## SAP30BP SAP30-binding protein in Homo sapiens (entries 1 to 203 of 610)

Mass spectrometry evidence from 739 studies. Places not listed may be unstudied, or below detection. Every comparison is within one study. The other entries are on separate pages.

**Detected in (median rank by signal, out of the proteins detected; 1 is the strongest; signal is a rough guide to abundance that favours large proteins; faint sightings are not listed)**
LN-229 cells — rank 470 of 2900 (1 study)
chorionic villus — rank 400 of 680 (1 study)
KM12 cells — rank 1400 of 6700 (1 study)
MFM223 and MDA-MB-231 cells — rank 1500 of 6900 (1 study)
EA.hy926 cells — rank 1600 of 7900 (2 studies, 1200 to 2000)
Flp-In T-REx 293 cells — rank 1600 of 8300 (1 study)
T-ALL cells — rank 1600 of 7500 (1 study)
MelJuSo cells — rank 1500 of 6700 (1 study)
colon cancer cells — rank 1500 of 6100 (1 study)
RC-K8 cells — rank 1700 of 7800 (1 study)
mobilized peripheral blood CD34+ cells — rank 1800 of 8300 (1 study)
Burkitt lymphoma tumor — rank 1400 of 4900 (1 study)
MAST109 cells — rank 1900 of 8700 (1 study)
A2780 cells — rank 1700 of 7300 (3 studies, 1300 to 2300)
neural stem cells — rank 1900 of 8400 (2 studies, 1800 to 2000)
LS180 cells — rank 2100 of 11000 (1 study)
leukemic stem/progenitor cells — rank 1800 of 7800 (1 study)
Mast97 cells — rank 2000 of 8700 (1 study)
trophectoderm-like cells — rank 2000 of 8600 (1 study)
lymphoma cell lines — rank 2100 of 9100 (1 study)
HCT-15 cells — rank 1700 of 5900 (2 studies, 610 to 2700)
BeWo b30 cells — rank 1400 of 4000 (1 study)
Kasumi-1 cells — rank 1500 of 4500 (3 studies, 1300 to 2600)
pluripotent stem cells — rank 1700 of 5600 (1 study)
OVCAR-3 cells — rank 1900 of 7300 (3 studies, 1000 to 2100)
iPSC-derived cardiomyocyte differentiation culture — rank 1500 of 4400 (1 study)
HK-2 cells (Homo sapiens with Severe acute respiratory syndrome coronavirus 2) — rank 1500 of 4300 (1 study)
PANC-1 and stellate cell co-culture — rank 1100 of 2000 (1 study)
hESC-derived organoids — rank 2000 of 7200 (1 study)
LP-1 cells — rank 2100 of 8100 (1 study)
neural progenitor cells — rank 1900 of 6500 (4 studies, 570 to 2200)
1321N1 cells — rank 2500 of 11000 (1 study)
glioma stem cells — rank 2300 of 8500 (2 studies, 1900 to 2600)
cervical squamous cell carcinoma cells — rank 2000 of 6300 (1 study)
iPSC-derived neuronal cells — rank 2200 of 7600 (1 study)
pancreatic cancer cell lines — rank 1500 of 3500 (1 study)
KCNR cells — rank 2400 of 8700 (1 study)
LPS141 cells — rank 2100 of 6600 (1 study)
JHOC-5 cells — rank 2100 of 6900 (2 studies, 1600 to 2500)
OPM-2 cells — rank 2300 of 8100 (1 study)
HMC3 cells — rank 2300 of 8100 (2 studies, 2200 to 2400)
Merkel cell carcinoma xenograft tumor (Homo sapiens with Mus musculus) — rank 2700 of 11000 (1 study)
hematopoietic stem cells — rank 1500 of 3500 (1 study)
OVCAR-8 cells — rank 2100 of 6300 (2 studies, 1800 to 2300)
choroid plexus organoids — rank 2100 of 6300 (1 study)
SW480 cells — rank 2200 of 6900 (7 studies, 1500 to 3600)
K562 cells — rank 2100 of 6200 (19 studies, middle half 1500 to 2800)
BEAS-2B cells — rank 1900 of 5200 (2 studies, 1700 to 2100)
CD4+ T cells — rank 2300 of 7700 (2 studies, 1900 to 2800)
SH-SY5Y cells — rank 2300 of 7300 (14 studies, middle half 2000 to 2600)
DU145 cells — rank 2100 of 6200 (2 studies, 1500 to 2700)
H1299 cells — rank 2300 of 7300 (3 studies, 1800 to 3500)
coronary artery endothelial cells — rank 1800 of 4700 (3 studies, 1800 to 3000)
DLD-1 cells — rank 2200 of 6600 (5 studies, 1600 to 3300)
medulloblastoma tumor — rank 2400 of 8300 (1 study)
embryoid bodies — rank 2300 of 7200 (1 study)
stem cell-derived islets — rank 1800 of 4700 (1 study)
neuroblastoma cells — rank 1700 of 3800 (1 study)
Jurkat cells — rank 2200 of 6300 (16 studies, middle half 1800 to 2400)
CHME3 cells — rank 1700 of 3800 (1 study)
HEK293 cells — rank 2300 of 6800 (37 studies, middle half 1800 to 3000)
OV231 cells — rank 2300 of 7200 (1 study)
AML cells — rank 2100 of 6000 (3 studies, 1900 to 3400)
OV81.2 cells — rank 2300 of 7200 (1 study)
HaCaT cells — rank 2600 of 9000 (2 studies, 1600 to 3600)
T-REx-293 cells — rank 2300 of 7100 (2 studies, 2100 to 2500)
SK-N-BE(2) cells — rank 2300 of 6600 (2 studies, 2200 to 2300)
cultured cancer cells — rank 2600 of 8300 (1 study)
KM12C cells — rank 2300 of 6800 (1 study)
Caco-2 cells — rank 2000 of 5200 (5 studies, 1800 to 3600)
HCT116 cells — rank 2100 of 5700 (28 studies, middle half 1700 to 2300)
Hep3B2.1-7 cells — rank 2300 of 6600 (1 study)
U2OS cells — rank 2300 of 6400 (15 studies, middle half 1900 to 2600)
telencephalic organoids — rank 2200 of 5900 (1 study)
293T cells (Homo sapiens with Severe acute respiratory syndrome coronavirus 2) — rank 2500 of 7600 (1 study)
A431 cells — rank 2500 of 8000 (2 studies, 2300 to 2800)
SW620 cells — rank 2300 of 6700 (4 studies, 2000 to 3600)
pericytes (Homo sapiens with Severe acute respiratory syndrome coronavirus 2) — rank 2300 of 6500 (1 study)
KM12SM cells — rank 2300 of 6700 (1 study)
SK-BR-3 cells — rank 2100 of 5700 (2 studies, 1100 to 3200)
Calu-3 cells — rank 2500 of 7400 (2 studies, 2300 to 2600)
SeAx cells — rank 1700 of 3500 (1 study)
SKOV3-IP1 cells — rank 2300 of 6300 (1 study)
SNU-C5 cells (Homo sapiens with Escherichia coli) — rank 2700 of 9100 (1 study)
293T cells — rank 2500 of 7600 (1 study)
blastocyst — rank 2200 of 5800 (1 study)
HepG2 cells — rank 2500 of 7400 (14 studies, middle half 2000 to 3000)
iPSC-derived neural cells — rank 2600 of 8300 (1 study)
Caco-2 cells (Homo sapiens with Severe acute respiratory syndrome coronavirus 2) — rank 2000 of 4900 (3 studies, 1700 to 2000)
LS174T cells — rank 2000 of 4700 (2 studies, 1900 to 2100)
U1 cells (Homo sapiens with Human immunodeficiency virus 1) — rank 2300 of 6400 (1 study)
KMS-34 cells — rank 2000 of 4700 (1 study)
osteosarcoma cells — rank 2500 of 7100 (1 study)
AGS cells — rank 2100 of 5300 (3 studies, 1900 to 2200)
AC16 cells — rank 2400 of 6500 (2 studies, 2200 to 2500)
U937 cells — rank 2200 of 5800 (5 studies, 1200 to 3500)
SK-MEL-147 cells — rank 2600 of 8000 (1 study)
CD34+ hematopoietic stem/progenitor cells — rank 2500 of 7000 (1 study)
pericytes (Homo sapiens with Human immunodeficiency virus 1 with Severe acute respiratory syndrome coronavirus 2) — rank 2400 of 6500 (1 study)
T24 cells — rank 2200 of 5700 (3 studies, 300 to 3100)
OKF6/TERT1 cells — rank 1900 of 4100 (1 study)
medulloblastoma — rank 2600 of 7700 (2 studies, 2400 to 2800)
AMO-1 cells — rank 2200 of 5300 (1 study)
iPS cells — rank 2500 of 7100 (2 studies, 2100 to 2900)
iPSC-derived retinal pigment epithelium — rank 2600 of 7600 (1 study)
kidney organoids — rank 1800 of 3500 (1 study)
JeKo-1 cells — rank 2200 of 5500 (1 study)
HEK293T cells — rank 2300 of 5700 (34 studies, middle half 1800 to 2700)
SNU-C5 cells — rank 2700 of 8000 (1 study)
neurons — rank 2300 of 5800 (1 study)
Huh7 cells (Homo sapiens with Severe acute respiratory syndrome coronavirus 2) — rank 2300 of 5900 (2 studies, 1600 to 3100)
RPMI-8226 cells — rank 2400 of 6200 (2 studies, 2300 to 2400)
induced pluripotent stem cells — rank 2600 of 7500 (16 studies, middle half 2200 to 3200)
double-positive cells — rank 2300 of 5800 (1 study)
HPAC cells — rank 2400 of 6100 (1 study)
Calu-3 cells (Homo sapiens with Severe acute respiratory syndrome coronavirus 2) — rank 2600 of 7400 (3 studies, 2300 to 3200)
EBC-1 cells — rank 2200 of 5000 (2 studies, 1700 to 2600)
MCF-7 cells — rank 2200 of 5400 (23 studies, middle half 1500 to 2700)
BLM cells — rank 2700 of 7700 (1 study)
breast cell lines — rank 1500 of 2300 (1 study)
KYSE-270 cells — rank 2800 of 8300 (1 study)
aortic endothelial cells — rank 2900 of 8600 (1 study)
T cells — rank 2000 of 4200 (4 studies, 1400 to 2500)
MM.1S cells — rank 2400 of 5900 (7 studies, 1400 to 3700)
THP-1 cells — rank 2400 of 6000 (11 studies, middle half 2200 to 2800)
SW48 cells — rank 1800 of 3400 (1 study)
endothelial colony forming cells — rank 2800 of 8300 (1 study)
peripheral blood AML blasts — rank 2300 of 5500 (1 study)
luminal progenitor cells — rank 2400 of 5800 (1 study)
MDA-MB-231 cells — rank 2400 of 5700 (21 studies, middle half 2000 to 2900)
pancreas — rank 2500 of 6200 (1 study)
mesenchymal stem cells — rank 2600 of 6900 (2 studies, 1300 to 3900)
renal proximal tubular epithelial cells — rank 2700 of 7500 (1 study)
SW1463 cells — rank 2900 of 8600 (1 study)
iPSC-derived cardiomyocytes — rank 2500 of 6200 (5 studies, 1300 to 3800)
iPSC-derived midbrain progenitor cells — rank 2600 of 6700 (1 study)
brain endothelial cells — rank 2900 of 8500 (1 study)
kidney endothelial cells — rank 2900 of 8500 (1 study)
giant cell tumor of bone cells — rank 2700 of 7000 (1 study)
renal proximal tubular epithelial cells (Homo sapiens with BK polyomavirus) — rank 2800 of 7500 (1 study)
colorectal tumor — rank 2900 of 8000 (2 studies, 2000 to 3800)
naive pluripotent stem cells — rank 2100 of 4300 (1 study)
dermal microvascular endothelial cells — rank 2600 of 6700 (2 studies, 2500 to 2700)
Hs 578T cells — rank 2400 of 5600 (2 studies, 1900 to 3000)
SK-MEL-28 cells — rank 3300 of 11000 (1 study)
Ramos cells — rank 2600 of 6600 (3 studies, 1500 to 2800)
MIA PaCa-2 cells — rank 2500 of 6100 (8 studies, middle half 2100 to 2900)
GP2d cells — rank 2500 of 6200 (1 study)
pancreatic cancer cells — rank 2500 of 5900 (2 studies, 2300 to 2700)
OCI-AML3 cells — rank 2100 of 4300 (3 studies, 1700 to 3200)
HAP1 cells — rank 2700 of 7100 (11 studies, middle half 2300 to 3000)
EGI-1 cells — rank 2500 of 5800 (1 study)
MV4-11 cells — rank 2700 of 6700 (5 studies, 2200 to 3500)
BT-474 cells — rank 2500 of 5800 (4 studies, 2200 to 3600)
SF188 cells — rank 1700 of 2800 (1 study)
SK-MEL-2 cells — rank 2700 of 6600 (1 study)
monocyte-derived macrophages — rank 2600 of 6300 (2 studies, 1700 to 3500)
cerebral organoids — rank 2600 of 6500 (6 studies, 1600 to 3300)
HUVEC — rank 2900 of 7500 (4 studies, 2200 to 3900)
IGROV1 cells — rank 2400 of 5200 (1 study)
imBMEP-A cells — rank 2000 of 3500 (1 study)
NCI-H2030 cells — rank 2600 of 6200 (1 study)
neuroepithelial stem cells — rank 1900 of 3200 (1 study)
spleen — rank 1900 of 3200 (1 study)
THP-1 macrophages — rank 2400 of 5200 (6 studies, 900 to 4400)
HFFF-TERT fibroblasts (Homo sapiens with human cytomegalovirus) — rank 2800 of 7300 (1 study)
lung endothelial cells — rank 3100 of 8500 (1 study)
SU.86.86 cells — rank 3000 of 7900 (1 study)
HEK293 Flp-In cells — rank 3100 of 8400 (1 study)
SK-N-BE(2) cells (Homo sapiens with Human alphaherpesvirus 3) — rank 2500 of 5600 (1 study)
U-87 MG cells — rank 3000 of 7900 (2 studies, 2600 to 3400)
NCI-H292 cells — rank 2600 of 6000 (1 study)
CD8+ T cells — rank 1800 of 2900 (1 study)
thymus — rank 1900 of 3100 (1 study)
neutrophils — rank 1700 of 2500 (1 study)
embryonic stem cells — rank 2900 of 7200 (5 studies, 2600 to 3100)
GSC456 glioblastoma stem cells — rank 2800 of 7000 (1 study)
DKFZ-BT66 cells — rank 2500 of 5700 (1 study)
peripheral blood leukemia cells — rank 2500 of 5600 (3 studies, 2500 to 2900)
iPSC-derived dopaminergic neurons — rank 3100 of 8800 (1 study)
mammary epithelial and breast cancer cell lines — rank 2200 of 4300 (1 study)
Huh7 cells (Homo sapiens with MERS coronavirus) — rank 2800 of 6900 (1 study)
SNU-423 cells — rank 2700 of 6600 (1 study)
Capan-2 cells — rank 2400 of 4900 (1 study)
A549 cells — rank 2900 of 7100 (20 studies, middle half 2500 to 3100)
SK-N-SH cells (Homo sapiens with Severe acute respiratory syndrome coronavirus 2) — rank 2300 of 4600 (1 study)
naive T cells — rank 2500 of 5400 (1 study)
NIH:OVCAR-3 cells — rank 2400 of 4900 (1 study)
143B cells — rank 2300 of 4500 (1 study)
Expi293F cells — rank 2000 of 3400 (1 study)
NALM-6 cells — rank 3100 of 8100 (1 study)
aortic smooth muscle cells — rank 2500 of 5300 (1 study)
PC-3 cells — rank 2800 of 6900 (7 studies, 1800 to 4000)
bone marrow mesenchymal stem cells — rank 2900 of 7100 (1 study)
NLF cells — rank 2000 of 3600 (1 study)
TEX cells — rank 2800 of 6800 (1 study)
A375 cells — rank 2700 of 6100 (11 studies, middle half 2100 to 3000)
Huh7 cells — rank 3000 of 7400 (9 studies, middle half 2400 to 3200)
SK-N-BE(2)-C cells — rank 2400 of 4700 (1 study)
CD4+CCR6+ T cells — rank 2400 of 5000 (1 study)
RKO cells — rank 2800 of 6500 (6 studies, 2200 to 3300)
KG-1a cells — rank 2700 of 6000 (1 study)
prostate cancer cells — rank 3200 of 8400 (2 studies, 3000 to 3400)